== Resveratrol ==

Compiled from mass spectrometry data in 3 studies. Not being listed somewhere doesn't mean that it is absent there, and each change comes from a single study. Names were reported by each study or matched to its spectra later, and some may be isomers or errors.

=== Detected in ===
• several tissues (Callistemon rigidus): 1 study
• plant tissue (Cercis glabra): 1 study
• plant tissue (Morus alba): 1 study
• cecal contents (Mus musculus with Bacteroides thetaiotaomicron): 1 study
• cecal contents (Mus musculus with Clostridium sporogenes): 1 study
• feces (Mus musculus with Clostridium sporogenes): 1 study
• plant tissue (Rhynchosia volubilis): 1 study
• plant tissue (Robinia pseudoacacia): 1 study
• plant tissue (Stemona japonica): 1 study
• feces (microbial community with Ceratotherium simum): 1 study
• feces (microbial community with Equus quagga): 1 study